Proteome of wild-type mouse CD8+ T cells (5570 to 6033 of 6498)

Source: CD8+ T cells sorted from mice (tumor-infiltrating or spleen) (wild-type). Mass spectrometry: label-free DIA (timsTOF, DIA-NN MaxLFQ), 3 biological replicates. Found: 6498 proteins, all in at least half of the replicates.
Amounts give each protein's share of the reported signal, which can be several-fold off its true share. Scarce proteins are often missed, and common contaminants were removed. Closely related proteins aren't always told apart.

symbol	accession	share (ppm)
Shkbp1	Q6P7W2	11
Rreb1	Q3UH06	11
2310061I04Rik	B8JJ69	11
Lrrc14	Q8VC16	11
Ccnc	Q62447	11
Trim30d	E9PWL0	10
Pacs2	Q3V3Q7	10
Bfar	Q8R079	10
Atp5pf	P97450	10
Thap4	Q6P3Z3	10
Zswim8	Q3UHH1	10
Snx30	Q8CE50	10
Jmjd7	P0C872	10
Inpp5f	Q8CDA1	10
Taok2	Q6ZQ29	10
Tbc1d31	Q6NXY1	10
Lonp2	Q9DBN5	10
Gpsm1	Q6IR34	10
Il18r1	Q61098	10
Spryd3	E9Q9B3	10
Carhsp1	Q9CR86	10
Tubb1	A2AQ07	10
Alkbh8	Q80Y20	10
Iqsec1	Q8R0S2	10
Dop1a	Q8BL99	10
Fam120c	Q8C3F2	10
Borcs6	Q9D6W8	10
Polr1h	Q791N7	10
Psap	Q61207	10
Acsl3	Q9CZW4	10
Tsr3	Q5HZH2	10
Tent2	Q91YI6	10
Msrb2	Q78J03	10
S100a10	P08207	10
Aph1a	Q8BVF7	10
Hsd17b7	O88736	10
Zfp777	B9EKF4	10
Ercc5	P35689	10
Zbtb33	Q8BN78	10
Etv6	P97360	10
Q9CYI0	Q9CYI0	10
Alg11	Q3TZM9	10
Gna11	P21278	10
Mllt10	O54826	10
Mettl2	Q8BMK1	10
Xiap	Q60989	10
Pld4	Q8BG07	10
Tyms	P07607	10
Soat1	Q61263	10
Asxl2	Q8BZ32	10
R3hdm1	E9Q9Q2	10
Slc25a53	E9PZF7	10
Ube2j2	Q6P073	10
Maml2	F6U238	10
Rbl1	Q64701	10
Ifitm3	Q9CQW9	10
Fam118a	Q91YN1	10
Hook1	Q8BIL5	10
Nek1	P51954	10
Arfgap3	Q9D8S3	10
Rbm43	Q99J64	10
Sh3pxd2a	O89032	10
Lss	Q8BLN5	10
Elmod2	Q8BGF6	10
Vav3	Q9R0C8	9.9
Tyw3	Q8BSA9	9.9
Ttf2	Q5NC05	9.9
Ehbp1l1	Q99MS7	9.9
Znrf2	Q71FD5	9.9
Arhgef11	Q68FM7	9.9
Mkrn2	Q9ERV1	9.9
Zng1	Q8VEH6	9.9
Cramp1	Q6PG95	9.9
Mbtd1	Q6P5G3	9.9
Marcksl1	P28667	9.9
Atp6v0d1	P51863	9.9
Tcf3	P15806	9.9
Atf7	Q8R0S1	9.9
Ostc	Q78XF5	9.9
Cep63	Q3UPP8	9.9
Comtd1	Q8BIG7	9.9
Tasp1	Q8R1G1	9.9
Casp1	P29452	9.9
Slc12a6	Q924N4	9.9
Rcc1l	Q9CYF5	9.9
Ammecr1l	Q8JZZ6	9.8
Sik2	Q8CFH6	9.8
Nkap	Q9D0F4	9.8
Ptpmt1	Q66GT5	9.8
Cps1	Q8C196	9.8
Tmed8	Q3UHI4	9.8
Coa8	Q9CQW7	9.8
Itgav	P43406	9.8
Zscan26	Q5RJ54	9.8
Axin1	O35625	9.8
Sufu	Q9Z0P7	9.7
Dus1l	Q8C2P3	9.7
F8a1	Q00558	9.7
Nudt15	Q8BG93	9.7
Runx2	Q08775	9.7
Atn1	O35126	9.7
Sft2d2	Q8VD57	9.7
Crat	P47934	9.7
Ptdss2	Q9Z1X2	9.7
Ulk3	Q3U3Q1	9.7
Rest	Q8VIG1	9.7
Ifit2	Q64112	9.7
Rasgrp1	Q9Z1S3	9.7
Fgb	Q8K0E8	9.6
Npat	Q8BMA5	9.6
Psmg4	P0C7N9	9.6
Rab32	Q9CZE3	9.6
Gpcpd1	Q8C0L9	9.6
Asph	Q8BSY0	9.6
Ezh2	Q61188	9.5
Sugp2	Q8CH09	9.5
Tfcp2	Q9ERA0	9.5
Znf518a	B2RRF6	9.5
Pcbp3	P57722	9.5
Med13l	Q6JPI3	9.5
Znf276	Q8CE64	9.5
Rabggtb	P53612	9.5
Entpd6	Q3U0P5	9.5
Asb3	Q9WV72	9.4
Zfp84	Q9D654	9.4
Mocs1	Q5RKZ7	9.4
Acp3	Q8CE08	9.4
Marf1	Q8BJ34	9.4
Nlrc3	Q5DU56	9.4
Rusf1	Q91W34	9.4
Hspb1	P14602	9.4
Mrm2	Q9CPY0	9.4
Chdh	Q8BJ64	9.4
Prepl	Q8C167	9.4
Zfc3h1	B2RT41	9.4
Krt7	Q9DCV7	9.4
Tlk2	O55047	9.3
Taf1b	P97358	9.3
Ccdc82	Q6PG04	9.3
Ppp1r2	Q9DCL8	9.3
Polr3d	Q91WD1	9.3
Myh11	O08638	9.3
L2hgdh	Q91YP0	9.3
Upf3a	Q3ULJ3	9.3
Snapc2	Q91XA5	9.3
Arsa	P50428	9.3
Pdk2	Q9JK42	9.3
Flcn	Q8QZS3	9.3
Ftsj1	Q8CBC7	9.3
Ctsg	P28293	9.3
Oma1	Q9D8H7	9.3
Tst	P52196	9.2
Fgg	Q8VCM7	9.2
Ago3	Q8CJF9	9.2
Thnsl2	Q80W22	9.2
Zdhhc6	Q9CPV7	9.2
Mvk	Q9R008	9.2
Tefm	Q5SSK3	9.2
Mterf4	Q8BVN4	9.2
Fpgs	P48760	9.2
Lyn	P25911	9.2
Ap4m1	Q9JKC7	9.2
Lpin1	Q91ZP3	9.2
Bbc3	Q99ML1	9.2
Dnajb2	Q9QYI5	9.2
Srr	Q9QZX7	9.2
Antkmt	Q501J2	9.2
Otud7b	B2RUR8	9.2
Jarid2	Q62315	9.2
Sik3	Q6P4S6	9.2
Tmem260	Q8BMD6	9.2
Nfkbia	Q9Z1E3	9.2
Cdk10	Q3UMM4	9.2
Abca3	Q8R420	9.2
Reep3	Q99KK1	9.2
Phf12	Q5SPL2	9.2
Smad1	P70340	9.1
Ogfod1	Q3U0K8	9.1
Rcan3	Q9JKK0	9.1
Tor4a	Q8BH02	9.1
Slc49a4	Q8BFQ6	9.1
Bclaf3	A2AG58	9.1
Rab3ip	Q68EF0	9.1
Mctp2	Q5RJH2	9.1
Ciao1	Q99KN2	9.1
Ankh	Q9JHZ2	9.1
Bend3	Q6PAL0	9.1
Ccdc15	Q8C9M2	9.1
Rpusd3	Q14AI6	9
Ighv1-82	A0A0B4J1J7	9
Fam118b	Q8C569	9
Ces1c	P23953	9
Nefh	P19246	9
Pklr	P53657	9
Jak2	Q62120	9
Mettl15	Q9DCL4	9
Tusc3	Q8BTV1	9
Fyco1	Q8VDC1	9
Wdr13	Q91V09	9
Fam234a	Q8C0Z1	9
Aplf	Q9D842	9
Spata6	Q3U6K5	9
Pex1	Q5BL07	9
Trpc4ap	Q9JLV2	9
Polr2d	Q9D7M8	9
Gemin6	Q9CX53	9
Stk25	Q9Z2W1	9
B3galt6	Q91Z92	9
Reep5	Q60870	8.9
Znhit1	Q8R331	8.9
Bpgm	P15327	8.9
Ankrd50	A6H6J9	8.9
Nod1	Q8BHB0	8.9
Lrrc57	Q9D1G5	8.9
Smurf2	A2A5Z6	8.9
Prxl2c	Q9D1A0	8.9
Sec22a	Q8BH47	8.9
Ift80	Q8K057	8.9
Zfp53	Q9Z117	8.9
Acot11	Q8VHQ9	8.9
Sdsl	Q8R238	8.9
Rtel1	Q0VGM9	8.9
Afdn	Q9QZQ1	8.9
Cmtr2	Q8BWQ4	8.8
Tmem134	Q8R0J4	8.8
Mapda	Q80SY6	8.8
Metap1d	Q9CPW9	8.8
Tulp3	O88413	8.8
Sacs	Q9JLC8	8.8
Mpp7	Q8BVD5	8.8
Snrk	Q8VDU5	8.7
Cyp51a1	Q8K0C4	8.7
Rgp1	Q8BHT7	8.7
Hax1	O35387	8.7
Ero1b	Q8R2E9	8.7
Gbp10	Q000W5	8.7
Casp9	Q8C3Q9	8.7
Fuca2	Q99KR8	8.7
Qsox2	Q3TMX7	8.7
Zcchc2	Q69ZB8	8.7
Akap12	Q9WTQ5	8.7
Itfg2	Q91WI7	8.7
Tor1aip2	Q8BYU6	8.7
F13a1	Q8BH61	8.7
Fut8	Q9WTS2	8.7
Tom1l2	Q5SRX1	8.7
Bahd1	Q497V6	8.7
Dnah17	Q69Z23	8.7
Slc9a9	Q8BZ00	8.6
Bola3	Q8CEI1	8.6
Foxn3	Q499D0	8.6
Il10rb	Q61190	8.6
C1galt1c1	Q9JMG2	8.6
Eme2	Q56A04	8.6
Gan	Q8CA72	8.6
Q9D2X8	Q9D2X8	8.6
Ubl7	Q91W67	8.6
Tbc1d14	Q8CGA2	8.6
Gfod1	Q3UHD2	8.6
Micu1	Q8VCX5	8.6
Hmg20b	Q9Z104	8.6
Bag2	Q91YN9	8.5
Scaper	B2RXS3	8.5
Llgl2	Q3TJ91	8.5
Adam17	Q9Z0F8	8.5
Mtrr	Q8C1A3	8.5
Cttn	Q60598	8.5
Kcnn4	O89109	8.5
Cpap	Q569L8	8.5
Fam20b	Q8VCS3	8.5
Dgkd	E9PUQ8	8.5
Tti1	Q91V83	8.5
Pdcl	Q9DBX2	8.5
Fam91a1	Q3UVG3	8.5
Junb	P09450	8.4
Slc4a7	Q8BTY2	8.4
Cry1	P97784	8.4
Kifbp	Q6ZPU9	8.4
P2rx4	Q9JJX6	8.4
Slc44a1	Q6X893	8.4
Gdap2	Q9DBL2	8.4
Capn15	Q9JLG8	8.4
Ndel1	Q9ERR1	8.4
Zbtb21	E9Q3R9	8.4
Trp53inp1	Q9QXE4	8.4
Slc25a44	Q8BGF9	8.4
Commd6	Q3V4B5	8.4
Polr3h	Q9D2C6	8.4
Steap3	Q8CI59	8.4
Ifnar1	P33896	8.4
Cd79b	P15530	8.4
Kifc5b	E9PUA5	8.4
Zzz3	Q6KAQ7	8.3
Slc38a7	Q8BWH0	8.3
Arfip2	Q8K221	8.3
Abca2	P41234	8.3
Scap	Q6GQT6	8.3
Hp	Q61646	8.3
Ksr1	Q61097	8.3
Ppbp	Q9EQI5	8.3
Dlg3	P70175	8.3
Pias2	Q8C5D8	8.3
Itgam	P05555	8.3
Eif4ebp2	P70445	8.3
Cela3b	Q9CQ52	8.3
Fam3a	Q9D8T0	8.3
Haus1	Q8BHX1	8.3
Rttn	Q8R4Y8	8.3
Mtg2	A2AFK4	8.2
Zkscan3	Q91VW9	8.2
Stk11ip	Q3TAA7	8.2
Epdr1	Q99M71	8.2
Lad1	P57016	8.2
Alox12	P39655	8.2
R3hcc1	Q8BSI6	8.2
Zfyve26	Q5DU37	8.2
Zbtb40	Q6PCS8	8.2
Nrbf2	Q8VCQ3	8.2
Amacr	O09174	8.2
Rrm2	P11157	8.1
Ddhd2	Q80Y98	8.1
Cenpt	Q3TJM4	8.1
Rsrp1	Q3UC65	8.1
Eps8l1	Q8R5F8	8.1
Ankib1	Q6ZPS6	8.1
Fbf1	A2A870	8.1
Cnrip1	Q5M8N0	8.1
B3glct	Q8BHT6	8.1
Fndc3a	Q8BX90	8.1
Arel1	Q8CHG5	8
Ncoa7	Q6DFV7	8
Afg1l	Q3V384	8
Aldh5a1	Q8BWF0	8
Golim4	Q8BXA1	8
Rbis	Q0VG62	8
Fbxo33	Q8VE08	8
Pik3ca	P42337	8
Jade3	Q6IE82	8
Tmem131	O70472	8
Chd6	A3KFM7	8
Mospd2	Q9CWP6	8
Panx1	Q9JIP4	8
Pfkfb4	Q6DTY7	8
Slc27a1	Q60714	8
2700097O09Rik	Q6PGK3	8
Atrip	Q8BMG1	8
Coq8b	Q566J8	8
Yipf6	Q8BR70	8
Mapre3	Q6PER3	8
Dnajb12	Q9QYI4	8
Spindoc	Q05AH6	8
Zbtb17	Q60821	8
Mettl18	Q9CZ09	7.9
Ggnbp2	Q5SV77	7.9
Zg16	Q8K0C5	7.9
Acox1	Q9R0H0	7.9
Clu	Q06890	7.9
Cep131	Q62036	7.9
Wdr7	Q920I9	7.9
Lysmd2	Q9D7V2	7.9
Gpank1	Q61858	7.9
Ncbp2as2	A0A0J9YTR2	7.9
Cxcr3	O88410	7.9
Dusp28	Q8BTR5	7.8
Mterf2	Q8BKY8	7.8
Med26	Q7TN02	7.8
Trim11	Q99PQ2	7.8
Fbxo46	Q8BG80	7.8
Kptn	Q8VCX6	7.8
Smpd2	O70572	7.8
Thap1	Q8CHW1	7.8
Rab23	P35288	7.8
Adss1	P28650	7.8
Myo5a	Q99104	7.8
Ercc6l	Q8BHK9	7.8
Atp8a1	P70704	7.8
Dennd3	A2RT67	7.8
Mcpt8	P43430	7.7
Cep78	Q6IRU7	7.7
Slco3a1	Q8R3L5	7.7
Fpgt	G5E8F4	7.7
Rbm48	Q8K2X2	7.7
Polm	Q9JIW4	7.7
Ap4b1	Q9WV76	7.7
Zfp597	E9Q6S0	7.7
Snrnp35	Q9D384	7.7
Zmym5	Q3U2E2	7.7
Pole	Q9WVF7	7.7
Aktip	Q64362	7.7
Clta	O08585	7.7
Pibf1	E9Q6K3	7.7
Serinc1	Q9QZI8	7.6
Aff4	Q9ESC8	7.6
Gab3	Q8BSM5	7.6
Acad11	Q80XL6	7.6
Slx4ip	Q9D7Y9	7.6
Wdtc1	Q80ZK9	7.6
Cbx6	Q9DBY5	7.6
Map3k1	P53349	7.6
Itm2b	O89051	7.6
Pon3	Q62087	7.6
Rnf14	Q9JI90	7.6
Wdr45b	Q9CR39	7.6
Bcr	Q6PAJ1	7.6
Samsn1	P57725	7.5
Extl3	Q9WVL6	7.5
Adh1	P00329	7.5
Plekhm1	Q7TSI1	7.5
Cobll1	Q3UMF0	7.5
Tars3	Q8BLY2	7.5
Nfxl1	E9Q8I7	7.5
Zdhhc5	Q8VDZ4	7.5
Slamf1	Q9QUM4	7.5
Pdf	S4R2K0	7.5
Ocrl	Q6NVF0	7.5
Cdk5rap1	Q8BTW8	7.5
Daglb	Q91WC9	7.5
Chek2	Q9Z265	7.5
Pnpla2	Q8BJ56	7.5
Ptgr1	Q91YR9	7.5
Tasor2	Q5DTT3	7.5
Tfpt	Q3U1J1	7.5
Smpdl3b	P58242	7.5
Klhl22	Q99JN2	7.4
Maco1	Q7TQE6	7.4
Cyfip1	Q7TMB8	7.4
Zhx3	Q8C0Q2	7.4
Poglut2	Q9JHP7	7.4
Sema4f	Q9Z123	7.4
Q0VG49	Q0VG49	7.4
Zmym1	Q3TJB1	7.4
Slc35f2	Q7TML3	7.4
Ccne1	Q61457	7.4
Zdhhc17	Q80TN5	7.4
Zbtb45	Q52KG4	7.4
Vps8	Q0P5W1	7.4
Dcp2	Q9CYC6	7.4
Slc12a4	Q9JIS8	7.4
Pik3cb	Q8BTI9	7.4
Slc25a16	Q8C0K5	7.4
Triobp	Q99KW3	7.4
Plcb3	P51432	7.3
Tmem143	Q8VD26	7.3
Flywch1	Q8CI03	7.3
Il2rb	P16297	7.3
Atp7a	Q64430	7.3
Stk16	O88697	7.3
Gga2	Q6P5E6	7.3
Znf639	Q99KZ6	7.3
Fbxl6	Q9QXW0	7.3
Tmem101	Q91VP7	7.3
Trbv13-3	A0A0B4J1H2	7.3
Stk11	Q9WTK7	7.3
Arhgap5	P97393	7.2
Sbno2	Q7TNB8	7.2
Abcd4	O89016	7.2
Afg2b	A0A7N9VSG0	7.2
Apoe	P08226	7.2
Tmem129	Q8K304	7.2
Zbtb9	Q8CDC7	7.2
Cdc42ep3	Q9CQC5	7.2
Gins3	Q9CY94	7.2
Chfr	Q810L3	7.2
Dot1l	Q6XZL8	7.2